== Retreg1 (Reticulophagy regulator 1), Rattus norvegicus [Q5FVM3] ==

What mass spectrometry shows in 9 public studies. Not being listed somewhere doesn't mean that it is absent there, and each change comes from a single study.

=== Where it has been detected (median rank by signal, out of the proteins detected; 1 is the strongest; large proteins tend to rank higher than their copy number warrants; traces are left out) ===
  testis [rank 3700 of 5600 (1 study)]
  spinal cord [rank 3900 of 5700 (2 studies, 3200 to 4500)]
  cultured neuronal cells [rank 4200 of 6300 (1 study)]
  hippocampus [rank 5100 of 8900 (2 studies, 4800 to 5400)]
  INS-1E cells [rank 6200 of 10000 (1 study)]

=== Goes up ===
  colonic epithelial cells isolated from male Wistar Munich rats | bile acid diet (1% w/w, 10 days) vs control diet | 1.4× (n=5)

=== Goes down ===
  membrane-enriched fraction of rat L6 myoblast cell line differentiated into myotubes | 3 days of differentiation vs undifferentiated myoblasts | 1.9× (n=3)
  membrane-enriched fraction of rat L6 myoblast cell line differentiated into myotubes | 7-day myotubes vs undifferentiated myoblasts | 2.3× (n=3)